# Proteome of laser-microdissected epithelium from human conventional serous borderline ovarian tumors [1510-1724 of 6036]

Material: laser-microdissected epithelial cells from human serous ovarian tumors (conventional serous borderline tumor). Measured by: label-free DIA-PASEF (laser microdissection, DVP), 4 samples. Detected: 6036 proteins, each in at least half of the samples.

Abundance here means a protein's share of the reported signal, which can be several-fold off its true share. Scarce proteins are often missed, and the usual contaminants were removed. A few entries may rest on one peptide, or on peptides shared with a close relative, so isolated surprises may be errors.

rank	gene name	accession	description	abundance (ppm)
1510	MFSD10	Q14728	Major facilitator superfamily domain-containing protein 10	81
1511	CCDC90B	Q9GZT6	Coiled-coil domain-containing protein 90B, mitochondrial	81
1512	GCA	P28676	Grancalcin	81
1513	CSRP1	P21291	Cysteine and glycine-rich protein 1	81
1514	TNPO1	Q92973	Transportin-1	81
1515	NUP205	Q92621	Nuclear pore complex protein Nup205	81
1516	PPP2R2A	P63151	Serine/threonine-protein phosphatase 2A 55 kDa regulatory subunit B alpha isoform	81
1517	RAB2B	Q8WUD1	Ras-related protein Rab-2B	81
1518	NT5C	Q8TCD5	5'(3')-deoxyribonucleotidase, cytosolic type	80
1519	KMT2D	O14686	Histone-lysine N-methyltransferase 2D	80
1520	BZW2	Q9Y6E2	eIF5-mimic protein 1	80
1521	NDUFS7	O75251	NADH dehydrogenase [ubiquinone] iron-sulfur protein 7, mitochondrial	80
1522	HDGFL3	Q9Y3E1	Hepatoma-derived growth factor-related protein 3	80
1523	NHSL3	Q9P206	NHS-like protein 3	80
1524	ALDH3B1	P43353	Aldehyde dehydrogenase family 3 member B1	80
1525	SMARCC1	Q92922	SWI/SNF complex subunit SMARCC1	80
1526	GNL3	Q9BVP2	Guanine nucleotide-binding protein-like 3	80
1527	NIPSNAP1	Q9BPW8	Protein NipSnap homolog 1	80
1528	ENDOD1	O94919	Endonuclease domain-containing 1 protein	80
1529	GLYR1	Q49A26	Cytokine-like nuclear factor N-PAC	80
1530	AGO1	Q9UL18	Protein argonaute-1	80
1531	N4BP3	O15049	NEDD4-binding protein 3	80
1532	ADAM10	O14672	Disintegrin and metalloproteinase domain-containing protein 10	80
1533	GSTT1	P30711	Glutathione S-transferase theta-1	79
1534	RPS24	P62847	Small ribosomal subunit protein eS24	79
1535	ATP6V1E1	P36543	V-type proton ATPase subunit E 1	79
1536	EFHD2	Q96C19	EF-hand domain-containing protein D2	79
1537	ACADSB	P45954	Short/branched chain specific acyl-CoA dehydrogenase, mitochondrial	79
1538	TRMT112	Q9UI30	Multifunctional methyltransferase subunit TRM112-like protein	79
1539	WDR82	Q6UXN9	WD repeat-containing protein 82	79
1540	NUP160	Q12769	Nuclear pore complex protein Nup160	79
1541	MRE11	P49959	Double-strand break repair protein MRE11	79
1542	LARP1	Q6PKG0	La-related protein 1	79
1543	MYADM	Q96S97	Myeloid-associated differentiation marker	78
1544	FIP1L1	Q6UN15	Pre-mRNA 3'-end-processing factor FIP1	78
1545	PRKAA1	Q13131	5'-AMP-activated protein kinase catalytic subunit alpha-1	78
1546	SNX3	O60493	Sorting nexin-3	78
1547	TJP2	Q9UDY2	Tight junction protein 2	78
1548	SEC24C	P53992	Protein transport protein Sec24C	78
1549	TOMM34	Q15785	Mitochondrial import receptor subunit TOM34	78
1550	WDR43	Q15061	WD repeat-containing protein 43	78
1551	IRF9	Q00978	Interferon regulatory factor 9	78
1552	SACM1L	Q9NTJ5	Phosphatidylinositol-3-phosphatase SAC1	78
1553	OGT	O15294	UDP-N-acetylglucosamine--peptide N-acetylglucosaminyltransferase 110 kDa subunit	78
1554	MARCKSL1	P49006	MARCKS-related protein	77
1555	POLR2A	P24928	DNA-directed RNA polymerase II subunit RPB1	77
1556	RPL39	P62891	Large ribosomal subunit protein eL39	77
1557	DNAJC10	Q8IXB1	DnaJ homolog subfamily C member 10	77
1558	CAPRIN1	Q14444	Caprin-1	77
1559	CHID1	Q9BWS9	Chitinase domain-containing protein 1	77
1560	RTN4	Q9NQC3	Reticulon-4	77
1561	FDX1	P10109	Adrenodoxin, mitochondrial	77
1562	MRPS28	Q9Y2Q9	Small ribosomal subunit protein bS1m	77
1563	WDR12	Q9GZL7	Ribosome biogenesis protein WDR12	77
1564	SLC4A2	P04920	Anion exchange protein 2	77
1565	SNRPB2	P08579	U2 small nuclear ribonucleoprotein B''	77
1566	OSBP	P22059	Oxysterol-binding protein 1	77
1567	KRAS	P01116	GTPase KRas	77
1568	PLRG1	O43660	Pleiotropic regulator 1	77
1569	ADPRS	Q9NX46	ADP-ribosylhydrolase ARH3	76
1570	HPX	P02790	Hemopexin	76
1571	NSMCE1	Q8WV22	Non-structural maintenance of chromosomes element 1 homolog	76
1572	QNG1	Q5T6V5	Queuosine 5'-phosphate N-glycosylase/hydrolase	76
1573	SMARCD2	Q92925	SWI/SNF-related matrix-associated actin-dependent regulator of chromatin subfamily D member 2	76
1574	POLB	P06746	DNA polymerase beta	76
1575	IGF2BP3	O00425	Insulin-like growth factor 2 mRNA-binding protein 3	76
1576	ANK3	Q12955	Ankyrin-3	76
1577	MRTO4	Q9UKD2	mRNA turnover protein 4 homolog	76
1578	MRRF	Q96E11	Ribosome-recycling factor, mitochondrial	76
1579	EVPL	Q92817	Envoplakin	76
1580	CSTF2	P33240	Cleavage stimulation factor subunit 2	76
1581	NUCB1	Q02818	Nucleobindin-1	76
1582	CNOT3	O75175	CCR4-NOT transcription complex subunit 3	76
1583	SP100	P23497	Nuclear autoantigen Sp-100	75
1584	CHERP	Q8IWX8	Calcium homeostasis endoplasmic reticulum protein	75
1585	TEX10	Q9NXF1	Testis-expressed protein 10	75
1586	PRXL2A	Q9BRX8	Peroxiredoxin-like 2A	75
1587	CPSF7	Q8N684	Cleavage and polyadenylation specificity factor subunit 7	75
1588	PALMD	Q9NP74	Palmdelphin	75
1589	CACYBP	Q9HB71	Calcyclin-binding protein	75
1590	CCDC86	Q9H6F5	Coiled-coil domain-containing protein 86	75
1591	YTHDC1	Q96MU7	YTH domain-containing protein 1	75
1592	FKBP1A	P62942	Peptidyl-prolyl cis-trans isomerase FKBP1A	75
1593	HDHD3	Q9BSH5	Haloacid dehalogenase-like hydrolase domain-containing protein 3	75
1594	IPO7	O95373	Importin-7	75
1595	PCNP	Q8WW12	PEST proteolytic signal-containing nuclear protein	74
1596	MRPS27	Q92552	Small ribosomal subunit protein mS27	74
1597	PTBP2	Q9UKA9	Polypyrimidine tract-binding protein 2	74
1598	SYNJ1	O43426	Synaptojanin-1	74
1599	GBE1	Q04446	1,4-alpha-glucan-branching enzyme	74
1600	NUP88	Q99567	Nuclear pore complex protein Nup88	74
1601	SH3GLB2	Q9NR46	Endophilin-B2	74
1602	POLR2K	P53803	DNA-directed RNA polymerases I, II, and III subunit RPABC4	74
1603	CLTB	P09497	Clathrin light chain B	74
1604	SNRNP40	Q96DI7	U5 small nuclear ribonucleoprotein 40 kDa protein	74
1605	XPC	Q01831	DNA repair protein complementing XP-C cells	74
1606	PMVK	Q15126	Phosphomevalonate kinase	74
1607	SKIC8	Q9GZS3	Superkiller complex protein 8	74
1608	C4orf36	Q96KX1	Uncharacterized protein C4orf36	74
1609	UGGT1	Q9NYU2	UDP-glucose:glycoprotein glucosyltransferase 1	73
1610	KLC1	Q07866	Kinesin light chain 1	73
1611	KIF2A	O00139	Kinesin-like protein KIF2A	73
1612	XPO7	Q9UIA9	Exportin-7	73
1613	UBQLN2	Q9UHD9	Ubiquilin-2	73
1614	SRSF11	Q05519	Serine/arginine-rich splicing factor 11	73
1615	CNN3	Q15417	Calponin-3	73
1616	CSTF1	Q05048	Cleavage stimulation factor subunit 1	73
1617	CAD	P27708	Multifunctional protein CAD	73
1618	MANBA	O00462	Beta-mannosidase	73
1619	IRF2BP2	Q7Z5L9	Interferon regulatory factor 2-binding protein 2	73
1620	ATP6AP1	Q15904	V-type proton ATPase subunit S1	73
1621	EXOC4	Q96A65	Exocyst complex component 4	73
1622	MCM3	P25205	DNA replication licensing factor MCM3	73
1623	CDK9	P50750	Cyclin-dependent kinase 9	73
1624	SERPING1	P05155	Plasma protease C1 inhibitor	73
1625	FAHD1	Q6P587	Oxaloacetate tautomerase FAHD1, mitochondrial	73
1626	MRPS2	Q9Y399	Small ribosomal subunit protein uS2m	73
1627	NXN	Q6DKJ4	Nucleoredoxin	73
1628	TRDN	Q13061	Triadin	73
1629	LAMC1	P11047	Laminin subunit gamma-1	73
1630	HINT2	Q9BX68	Adenosine 5'-monophosphoramidase HINT2	73
1631	PSMB9	P28065	Proteasome subunit beta type-9	73
1632	MOB1B/MOB1A	Q7L9L4	MOB kinase activator 1B	73
1633	SERPINC1	P01008	Antithrombin-III	73
1634	EIF1AY/EIF1AX	O14602	Eukaryotic translation initiation factor 1A, Y-chromosomal	73
1635	CHL1	O00533	Neural cell adhesion molecule L1-like protein	72
1636	DNM3	Q9UQ16	Dynamin-3	72
1637	PRPF31	Q8WWY3	U4/U6 small nuclear ribonucleoprotein Prp31	72
1638	SEC16A	O15027	Protein transport protein Sec16A	72
1639	BOLA2	Q9H3K6	BolA-like protein 2	72
1640	SRP9	P49458	Signal recognition particle 9 kDa protein	72
1641	MRPL46	Q9H2W6	Large ribosomal subunit protein mL46	72
1642	CAPG	P40121	Macrophage-capping protein	72
1643	ZNF638	Q14966	Zinc finger protein 638	72
1644	NDUFV3	P56181	NADH dehydrogenase [ubiquinone] flavoprotein 3, mitochondrial	72
1645	MIPEP	Q99797	Mitochondrial intermediate peptidase	72
1646	FUCA1	P04066	Tissue alpha-L-fucosidase	72
1647	SRP68	Q9UHB9	Signal recognition particle subunit SRP68	72
1648	LPCAT2	Q7L5N7	Lysophosphatidylcholine acyltransferase 2	72
1649	UFD1	Q92890	Ubiquitin recognition factor in ER-associated degradation protein 1	72
1650	MTA2	O94776	Metastasis-associated protein MTA2	72
1651	RECQL	P46063	ATP-dependent DNA helicase Q1	72
1652	TIMM44	O43615	Mitochondrial import inner membrane translocase subunit TIM44	72
1653	AGL	P35573	Glycogen debranching enzyme	71
1654	TGFBI	Q15582	Transforming growth factor-beta-induced protein ig-h3	71
1655	NELFCD	Q8IXH7	Negative elongation factor C/D	71
1656	MTAP	Q13126	S-methyl-5'-thioadenosine phosphorylase	71
1657	WBP2	Q969T9	WW domain-binding protein 2	71
1658	PPIL1	Q9Y3C6	Peptidyl-prolyl cis-trans isomerase-like 1	71
1659	CD2AP	Q9Y5K6	CD2-associated protein	71
1660	NUP107	P57740	Nuclear pore complex protein Nup107	71
1661	HTATSF1	O43719	17S U2 SnRNP complex component HTATSF1	71
1662	TNFAIP2	Q03169	Tumor necrosis factor alpha-induced protein 2	71
1663	S100A9	P06702	Protein S100-A9	71
1664	RAP2C	Q9Y3L5	Ras-related protein Rap-2c	71
1665	TARS2	Q9BW92	Threonine--tRNA ligase, mitochondrial	71
1666	UBXN4	Q92575	UBX domain-containing protein 4	71
1667	DERA	Q9Y315	Deoxyribose-phosphate aldolase	71
1668	APOBEC3F	Q8IUX4	DNA dC->dU-editing enzyme APOBEC-3F	71
1669	PPP3CA	Q08209	Protein phosphatase 3 catalytic subunit alpha	71
1670	H6PD	O95479	GDH/6PGL endoplasmic bifunctional protein	71
1671	AIMP1	Q12904	Aminoacyl tRNA synthase complex-interacting multifunctional protein 1	70
1672	PTGR2	Q8N8N7	Prostaglandin reductase 2	70
1673	MTHFD1L	Q6UB35	Monofunctional C1-tetrahydrofolate synthase, mitochondrial	70
1674	IGKV3D-11/IGKV3-11	A0A0A0MRZ8	Immunoglobulin kappa variable 3D-11	70
1675	OAT	P04181	Ornithine aminotransferase, mitochondrial	70
1676	SEC23IP	Q9Y6Y8	SEC23-interacting protein	70
1677	NAE1	Q13564	NEDD8-activating enzyme E1 regulatory subunit	70
1678	XRCC1	P18887	DNA repair protein XRCC1	70
1679	CNPY2	Q9Y2B0	Protein canopy homolog 2	70
1680	ELOB	Q15370	Elongin-B	70
1681	NOP16	Q9Y3C1	Nucleolar protein 16	70
1682	STAMBP	O95630	STAM-binding protein	70
1683	SUN2	Q9UH99	SUN domain-containing protein 2	70
1684	STT3B	Q8TCJ2	Dolichyl-diphosphooligosaccharide--protein glycosyltransferase subunit STT3B	70
1685	BROX	Q5VW32	BRO1 domain-containing protein BROX	69
1686	DCTN1	Q14203	Dynactin subunit 1	69
1687	CPSF2	Q9P2I0	Cleavage and polyadenylation specificity factor subunit 2	69
1688	PTPN11	Q06124	Tyrosine-protein phosphatase non-receptor type 11	69
1689	STAT3	P40763	Signal transducer and activator of transcription 3	69
1690	GARS1	P41250	Glycine--tRNA ligase	69
1691	SULT1A1	P50225	Sulfotransferase 1A1	69
1692	SEC61A1	P61619	Protein transport protein Sec61 subunit alpha isoform 1	69
1693	WDR77	Q9BQA1	Methylosome protein WDR77	69
1694	IL4I1	Q96RQ9	L-amino-acid oxidase	69
1695	OSBPL3	Q9H4L5	Oxysterol-binding protein-related protein 3	69
1696	RPS27L	Q71UM5	Ribosomal protein eS27-like	69
1697	CSTF3	Q12996	Cleavage stimulation factor subunit 3	69
1698	LUC7L3	O95232	Luc7-like protein 3	69
1699	PPP1R7	Q15435	Protein phosphatase 1 regulatory subunit 7	69
1700	HGS	O14964	Hepatocyte growth factor-regulated tyrosine kinase substrate	69
1701	SYNGR2	O43760	Synaptogyrin-2	69
1702	UBR4	Q5T4S7	E3 ubiquitin-protein ligase UBR4	69
1703	PCM1	Q15154	Pericentriolar material 1 protein	69
1704	CDV3	Q9UKY7	Protein CDV3 homolog	69
1705	HSD17B12	Q53GQ0	Very-long-chain 3-oxoacyl-CoA reductase	69
1706	SNX6	Q9UNH7	Sorting nexin-6	68
1707	RHOG	P84095	Rho-related GTP-binding protein RhoG	68
1708	FRMD4B	Q9Y2L6	FERM domain-containing protein 4B	68
1709	HTRA2	O43464	Serine protease HTRA2, mitochondrial	68
1710	MAP1A	P78559	Microtubule-associated protein 1A	68
1711	PDS5A	Q29RF7	Sister chromatid cohesion protein PDS5 homolog A	68
1712	RPRD1A	Q96P16	Regulation of nuclear pre-mRNA domain-containing protein 1A	68
1713	EHD4	Q9H223	EH domain-containing protein 4	68
1714	GALNT2	Q10471	Polypeptide N-acetylgalactosaminyltransferase 2	68
1715	CDK5RAP3	Q96JB5	CDK5 regulatory subunit-associated protein 3	68
1716	ROPN1L	Q96C74	Ropporin-1-like protein	68
1717	HNRNPLL	Q8WVV9	Heterogeneous nuclear ribonucleoprotein L-like	68
1718	PIR	O00625	Pirin	68
1719	KIF13B	Q9NQT8	Kinesin-like protein KIF13B	68
1720	SUPT6H	Q7KZ85	Transcription elongation factor SPT6	68
1721	TFRC	P02786	Transferrin receptor protein 1	68
1722	SPINT1	O43278	Kunitz-type protease inhibitor 1	68
1723	IPO9	Q96P70	Importin-9	68
1724	DCAKD	Q8WVC6	Dephospho-CoA kinase domain-containing protein	68